## Rtn3 – Reticulon-3, Mus musculus [Q9ES97] (entries 1 to 229 of 458)

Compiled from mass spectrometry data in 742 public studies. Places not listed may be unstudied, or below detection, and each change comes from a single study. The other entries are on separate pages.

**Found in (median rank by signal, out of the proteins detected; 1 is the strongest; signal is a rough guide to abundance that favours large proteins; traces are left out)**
  T-cell blasts: #80 of 4100 (1 study)
  gonadal white adipocytes: #120 of 7600 (1 study)
  brainstem: #130 of 5000 (2 studies, 130 to 140)
  pancreatic cancer cells: #170 of 7100 (1 study)
  primary neurons: #160 of 5000 (2 studies, 25 to 290)
  cultured hippocampal neurons: #160 of 4400 (1 study)
  liver-recruited macrophages: #170 of 4600 (1 study)
  cultured microglia: #230 of 7000 (1 study)
  spinal cord macrophages: #250 of 8400 (1 study)
  circle of Willis: #180 of 4000 (1 study)
  prefrontal cortex: #230 of 5600 (4 studies, 210 to 350)
  mixed forebrain culture: #180 of 3300 (1 study)
  hippocampal CA pyramidal cell layer: #200 of 3800 (1 study)
  thalamus: #230 of 5200 (2 studies, 210 to 260)
  GT1-7 cells: #200 of 3700 (1 study)
  corpus callosum: #240 of 5100 (2 studies, 140 to 340)
  superior mesenteric artery: #160 of 2400 (1 study)
  cortico-hippocampal neurons: #210 of 3800 (1 study)
  pancreas: #290 of 7000 (3 studies, 170 to 420)
  cerebral cortex: #240 of 4400 (16 studies, middle half 180 to 290)
  Hoxb8-derived neutrophils: #230 of 3900 (1 study)
  frontal cortex: #260 of 4200 (3 studies, 160 to 590)
  MIN6 cells: #300 of 5600 (2 studies, 180 to 420)
  kidney glomerulus: #380 of 8800 (1 study)
  dorsal root ganglion: #360 of 7900 (3 studies, 180 to 370)
  hypothalamus: #260 of 3900 (9 studies, middle half 140 to 380)
  hippocampal neurons: #370 of 7300 (2 studies, 110 to 620)
  striatum: #300 of 4700 (11 studies, middle half 290 to 390)
  medial prefrontal cortex: #210 of 2400 (1 study)
  brain endothelial cells: #290 of 4300 (5 studies, 100 to 680)
  nucleus pulposus: #300 of 4300 (1 study)
  spinal cord: #270 of 3300 (6 studies, 140 to 540)
  dentate gyrus granule cell layer: #290 of 3700 (1 study)
  brain: #320 of 4400 (47 studies, middle half 190 to 510)
  hippocampus: #310 of 4100 (49 studies, middle half 200 to 480)
  bone marrow inflammatory monocytes: #410 of 6700 (1 study)
  ventral tegmental area: #280 of 3200 (1 study)
  alveolar macrophages: #320 of 4000 (1 study)
  subcutaneous adipose tissue: #400 of 6200 (2 studies, 60 to 740)
  sciatic nerve: #410 of 6400 (5 studies, 300 to 980)
  astrocytes: #430 of 6800 (2 studies, 300 to 560)
  microglia: #410 of 6000 (9 studies, middle half 360 to 540)
  IMG microglial cells: #470 of 7700 (2 studies, 460 to 480)
  Hoxb8 progenitor cells: #370 of 4800 (1 study)
  hippocampal graft (Homo sapiens with Mus musculus): #470 of 7600 (1 study)
  pancreatic epithelial cells: #400 of 5400 (1 study)
  caudate putamen: #210 of 1500 (1 study)
  cortical neurons: #400 of 4900 (9 studies, middle half 320 to 710)
  MEF cells: #410 of 5100 (1 study)
  ventral mesencephalon: #220 of 1500 (1 study)
  medial forebrain bundle: #220 of 1500 (1 study)
  thoracic aorta: #520 of 7900 (1 study)
  forebrain excitatory neurons: #400 of 4700 (1 study)
  olfactory bulb: #360 of 3600 (3 studies, 140 to 1400)
  small intestine: #500 of 6900 (1 study)
  aorta: #390 of 4000 (4 studies, 240 to 1200)
  embryonic cerebral cortex: #500 of 6200 (2 studies, 250 to 750)
  retina: #360 of 3100 (15 studies, middle half 200 to 740)
  intestinal epithelial cells: #560 of 7300 (1 study)
  cardiac outflow tract: #530 of 6200 (1 study)
  forearm bone: #550 of 6400 (1 study)
  cerebellum: #410 of 3500 (12 studies, middle half 350 to 520)
  cortex: #350 of 2500 (5 studies, 260 to 620)
  calvaria: #470 of 4600 (1 study)
  cortical cultures: #460 of 4200 (1 study)
  adipose tissue: #580 of 6500 (1 study)
  cortical cultures (Mus musculus with Human alphaherpesvirus 1): #470 of 4100 (1 study)
  AML12 cells: #470 of 4100 (3 studies, 190 to 670)
  femur: #600 of 6200 (1 study)
  glomerular endothelial cells: #480 of 4000 (1 study)
  pelvis: #600 of 6100 (1 study)
  subcutaneous white adipose tissue: #600 of 6100 (3 studies, 520 to 2400)
  neural retina: #620 of 6200 (2 studies, 260 to 970)
  kidney tubules: #620 of 6100 (2 studies)
  bone marrow-derived macrophages (Mus musculus with Mycobacterium avium): #370 of 2100 (1 study)
  midbrain: #590 of 5100 (1 study)
  Neuro-2a cells: #700 of 6900 (3 studies, 200 to 1500)
  blood myeloid cells: #660 of 6000 (1 study)
  bone marrow: #680 of 6200 (3 studies, 600 to 2800)
  visceral adipose tissue: #680 of 6300 (2 studies, 61 to 1300)
  tenocytes: #680 of 6200 (1 study)
  rod photoreceptors: #280 of 1100 (1 study)
  EpH4 cells: #390 of 1800 (1 study)
  lung adenocarcinoma cells: #690 of 5500 (1 study)
  motor cortex: #420 of 2100 (1 study)
  3T3-L1 adipocytes: #500 of 3000 (1 study)
  γδT17 cells: #730 of 6100 (1 study)
  pancreatic islets: #710 of 5700 (6 studies, 450 to 1200)
  paw skin: #790 of 6900 (2 studies, 710 to 860)
  somatosensory cortex: #150 of 250 (1 study)
  stomach: #840 of 7700 (3 studies, 770 to 3600)
  calvarial osteoblasts: #680 of 4800 (1 study)
  colon epithelial cells: #680 of 4700 (5 studies, 470 to 5000)
  small intestine epithelium: #650 of 4200 (2 studies, 470 to 830)
  nucleus accumbens: #420 of 1700 (4 studies, 230 to 490)
  BV-2 cells: #810 of 6100 (4 studies, 320 to 1200)
  C2C12 cells: #820 of 6100 (2 studies, 720 to 920)
  leukemia stem cells: #830 of 6100 (2 studies, 590 to 1100)
  blood basophils: #650 of 3700 (1 study)
  Pfa1 embryonic fibroblasts: #470 of 1900 (1 study)
  cone photoreceptors: #360 of 1100 (1 study)
  mesangial cells: #640 of 3500 (1 study)
  hippocampal slice culture: #460 of 1800 (1 study)
  marginal zone B cells: #770 of 4900 (1 study)
  kidney: #750 of 4600 (27 studies, middle half 540 to 1400)
  macrophages: #820 of 5500 (2 studies, 800 to 840)
  splenic marginal zone B cells: #780 of 4900 (1 study)
  Paneth cells (Mus musculus with Salmonella enterica): #770 of 4600 (1 study)
  brown adipose tissue: #790 of 4300 (11 studies, middle half 670 to 1300)
  forebrain: #830 of 4700 (2 studies, 280 to 1400)
  Paneth cells: #820 of 4600 (1 study)
  dentate gyrus: #750 of 3800 (2 studies, 630 to 880)
  mast cells: #1000 of 6600 (1 study)
  MutuDC cells: #1000 of 6400 (1 study)
  embryonic fibroblasts: #1000 of 6400 (23 studies, middle half 750 to 1600)
  left ventricle: #900 of 4800 (5 studies, 530 to 2100)
  immortalized bone marrow-derived macrophages: #850 of 4300 (4 studies, 520 to 1900)
  CLU177 cells: #860 of 4100 (1 study)
  bone marrow neutrophils: #850 of 4000 (3 studies, 440 to 1500)
  C2C12 myotubes: #820 of 3700 (4 studies, 360 to 1100)
  tendon: #830 of 3600 (1 study)
  liver sinusoidal endothelial cells: #1100 of 6500 (1 study)
  intestine: #1100 of 6000 (4 studies, 540 to 2300)
  lymph node fibroblastic reticular cells: #740 of 2800 (1 study)
  cornea: #420 of 880 (1 study)
  muscle stem cells: #1100 of 5900 (2 studies, 610 to 1600)
  ovary: #1200 of 6900 (2 studies)
  cornea (Mus musculus with Homo sapiens): #420 of 830 (1 study)
  cancer-associated fibroblasts: #1100 of 5500 (1 study)
  gastric epithelial cells: #960 of 4400 (1 study)
  neural stem cells: #1200 of 6500 (2 studies, 720 to 1700)
  muscle-tendon junction: #870 of 3400 (1 study)
  bEnd.3 cells: #1100 of 5300 (2 studies, 1000 to 1200)
  MC3T3 cells: #330 of 480 (1 study)
  round spermatids: #1200 of 6100 (2 studies, 700 to 1700)
  kidney (Mus musculus with Mouse kidney parvovirus): #690 of 2100 (1 study)
  intestinal organoids: #1000 of 4600 (3 studies, 820 to 1800)
  cytotoxic T cells: #1300 of 6600 (5 studies, 930 to 1400)
  bone marrow-derived dendritic cells: #790 of 2600 (1 study)
  blood progenitor cells: #1400 of 8300 (1 study)
  spermatocytes: #1300 of 7000 (1 study)
  cecum: #1000 of 4200 (1 study)
  epididymal white adipose tissue: #1100 of 4800 (5 studies, 150 to 2400)
  right ventricle: #1100 of 4800 (4 studies, 480 to 2200)
  pulmonary artery smooth muscle cells: #750 of 2200 (1 study)
  heart: #1100 of 4300 (22 studies, middle half 690 to 1400)
  bone marrow-derived macrophages: #960 of 3600 (13 studies, middle half 630 to 1400)
  oocytes: #860 of 2800 (4 studies, 310 to 1100)
  NIH-3T3 cells: #1100 of 4600 (8 studies, middle half 910 to 1300)
  splenic red pulp macrophages: #1300 of 6400 (1 study)
  RIL-175 cells: #720 of 1900 (1 study)
  heart infarct border zone: #900 of 2900 (1 study)
  bone marrow-derived dendritic cells (Mus musculus with Murine coronavirus): #850 of 2600 (1 study)
  lung: #1300 of 5700 (19 studies, middle half 460 to 1900)
  peritoneal macrophages: #1400 of 6800 (1 study)
  lens: #940 of 3100 (2 studies, 670 to 1200)
  colon: #1000 of 3700 (10 studies, middle half 690 to 1500)
  LM3 cells: #1300 of 5800 (1 study)
  MPC3 cells: #880 of 2500 (1 study)
  J774A.1 cells: #1400 of 5900 (1 study)
  NCU10K cells: #1100 of 3600 (1 study)
  anterior presomitic mesoderm: #1600 of 7500 (1 study)
  saliva: #940 of 2700 (1 study)
  quadriceps muscle: #1200 of 4200 (2 studies, 210 to 2200)
  posterior presomitic mesoderm: #1600 of 7400 (1 study)
  Ba/F3 cells: #1300 of 4900 (3 studies, 910 to 1500)
  skin: #960 of 2700 (3 studies, 750 to 1300)
  thymus: #1700 of 7800 (3 studies, 1200 to 3600)
  small cell lung cancer cells: #1400 of 5700 (1 study)
  RAW264.7 cells: #1400 of 5300 (3 studies, 1000 to 1900)
  skeletal muscle fibers: #770 of 1700 (2 studies, 750 to 800)
  monocytic MDSCs: #820 of 1900 (1 study)
  Y1 cells: #1100 of 3400 (1 study)
  jejunum: #1400 of 5400 (3 studies, 1100 to 2000)
  distal colon: #1500 of 6000 (1 study)
  somites: #1700 of 7500 (1 study)
  spleen: #1700 of 7000 (10 studies, middle half 1100 to 2300)
  preosteoclasts: #1500 of 5600 (1 study)
  AML cells: #1500 of 5600 (1 study)
  Hepa 1-6 cells: #1600 of 6100 (2 studies, 510 to 2600)
  proximal colon: #1500 of 5900 (1 study)
  cortical thymic epithelial cells: #1100 of 2900 (1 study)
  fibroblasts: #1600 of 6400 (2 studies, 1400 to 1800)
  granulosa cells: #1200 of 3200 (1 study)
  CD4+ T cells: #1700 of 6600 (8 studies, middle half 1100 to 3100)
  right atrium: #1500 of 5500 (2 studies, 1200 to 1900)
  glomeruli: #2000 of 9700 (1 study)
  left atrium: #1500 of 5300 (2 studies, 1100 to 1800)
  CD8+ T cells: #1700 of 6700 (12 studies, middle half 1100 to 2100)
  lung neutrophils: #1300 of 4000 (2 studies, 620 to 2000)
  Hoxb8-derived macrophages: #1500 of 5100 (2 studies, 390 to 2600)
  BMA3.1A7 cells: #1600 of 5500 (1 study)
  ileum: #1700 of 6100 (1 study)
  reprogrammed hepatocytes: #1300 of 3800 (1 study)
  bone marrow monocytes: #1400 of 4100 (1 study)
  lacrimal gland: #820 of 1500 (1 study)
  MII oocytes: #1500 of 5200 (3 studies, 1300 to 2600)
  liver: #1500 of 5000 (64 studies, middle half 1200 to 2000)
  cortical astrocytes: #1300 of 3900 (2 studies, 700 to 2000)
  immortalized macrophages: #1500 of 4900 (1 study)
  soleus muscle: #1500 of 4500 (6 studies, 1000 to 2400)
  tibialis anterior muscle: #1100 of 2500 (2 studies, 760 to 1400)
  pericytes: #1600 of 5000 (1 study)
  T cells: #1800 of 6100 (3 studies, 1300 to 3200)
  primary hepatocytes: #1600 of 4900 (2 studies, 1300 to 1800)
  skeletal muscle: #1400 of 3500 (10 studies, middle half 1100 to 1700)
  primary myoblasts: #1600 of 5000 (2 studies, 1400 to 1900)
  natural killer cells: #1600 of 4600 (2 studies, 1200 to 1900)
  RAW264.7 cells (Mus musculus with Streptococcus suis): #1300 of 2800 (1 study)
  cortical neurons (Mus musculus with West Nile virus): #1700 of 4800 (1 study)
  spleen B cells: #1800 of 5900 (2 studies, 1700 to 2000)
  gastrocnemius muscle: #1500 of 3800 (4 studies, 1000 to 2100)
  sperm: #1600 of 4200 (3 studies, 1400 to 2000)
  testis: #1800 of 5200 (7 studies, 420 to 2500)
  glomerulus: #1600 of 4200 (5 studies, 150 to 1900)
  E0771 cells: #1900 of 6000 (1 study)
  inhibitory forebrain neurons: #1500 of 3800 (1 study)
  iKras PDAC cells: #1800 of 5100 (1 study)
  hepatocytes: #1800 of 5300 (4 studies, 1100 to 2200)
  osteoclasts: #1500 of 3400 (1 study)
  naive CD8+ T cells: #1700 of 4700 (2 studies, 1700 to 1800)
  podocytes: #1900 of 5500 (2 studies, 290 to 3500)
  gonadal adipose tissue: #2100 of 6400 (1 study)
  B16-F10 cells: #2200 of 7400 (1 study)
  spermatogonia: #2200 of 7300 (1 study)
  head: #2000 of 5800 (1 study)
  rectus femoris muscle: #1400 of 2700 (1 study)
  prostate: #1500 of 3100 (2 studies, 1400 to 1600)
  heart left ventricle: #1600 of 3500 (6 studies, 840 to 2000)